**Neutrophil gelatinase-associated lipocalin (Lcn2), Rattus norvegicus**

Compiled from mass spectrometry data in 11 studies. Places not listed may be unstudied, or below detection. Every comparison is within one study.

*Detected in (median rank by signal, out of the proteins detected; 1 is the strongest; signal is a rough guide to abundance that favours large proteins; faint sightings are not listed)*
  skin  #360 of 780 (1 study)
  bronchoalveolar lavage fluid  #560 of 1100 (1 study)
  urine  #890 of 1900 (1 study)
  bone marrow mesenchymal stromal cells  #2600 of 7300 (1 study)
  atrial cardiomyocytes  #2200 of 4400 (1 study)
  cardiomyocytes  #3100 of 5500 (1 study)
  NR8383 cells  #3900 of 6000 (1 study)

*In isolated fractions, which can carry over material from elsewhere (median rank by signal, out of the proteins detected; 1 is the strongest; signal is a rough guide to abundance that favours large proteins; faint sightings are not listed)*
  neonatal ventricular myocytes, culture medium  #120 of 620 (1 study)

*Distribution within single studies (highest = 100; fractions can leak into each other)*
  microvascular fragment spheroids 100, angiotumoroids 97, tumor cell spheroids 7

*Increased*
  angiotumoroid (tumor cells plus microvascular fragments) vs tumor cell spheroid, in angiotumoroids of primary rat breast tumor cells co-cultured with adipose-derived microvascular fragments in low-attachment culture vs spheroids of primary rat breast tumor cells grown in low-attachment culture: 13x (n=4)
  NHE6 knockout vs wild type, in hippocampus of 8.5-month-old male rats: 1.4x (n=7)
  3 h after oleic acid vs before treatment, in lung tissue of rats: 8x (n=3)
  6 h after oleic acid vs before treatment, in lung tissue of rats: 8.6x (n=3)
  24 h after oleic acid vs before treatment, in lung tissue of rats: 5.3x (n=3)
  iE-DAP (24 h) vs untreated, in rat alveolar macrophage NR8383 cells: 3.5x (n=4)

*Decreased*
  iE-DAP with CDX vs iE-DAP alone, in rat alveolar macrophage NR8383 cells: 1.9x (n=4)